Equus caballus Serine/threonine kinase 38 like (STK38L) [ENSECAP00000021317]

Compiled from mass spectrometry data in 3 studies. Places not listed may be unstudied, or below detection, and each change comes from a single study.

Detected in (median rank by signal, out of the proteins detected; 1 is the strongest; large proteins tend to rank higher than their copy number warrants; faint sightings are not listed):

  right atrium — no. 1900 of 4800 (1 study)
  deep digital flexor tendon — no. 1700 of 3900 (1 study)
  left atrium — no. 1900 of 4500 (1 study)
  right ventricle — no. 2000 of 4600 (1 study)
  myofibroblasts — no. 1700 of 3200 (1 study)
  superficial digital flexor tendon — no. 2000 of 4600 (1 study)
  common digital extensor tendon — no. 2100 of 3800 (1 study)
  left ventricle — no. 2300 of 4500 (1 study)